# Uncharacterized protein (CHAD), Cavia porcellus [A0A286Y421]

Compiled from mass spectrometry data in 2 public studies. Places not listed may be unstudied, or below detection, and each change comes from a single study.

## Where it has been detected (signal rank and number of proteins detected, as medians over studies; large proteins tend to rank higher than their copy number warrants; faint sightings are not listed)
* sclera; no. 260 of 6100 (1 study)
* cochlea; no. 770 of 1300 (1 study)
* choroid; no. 3500 of 6700 (1 study)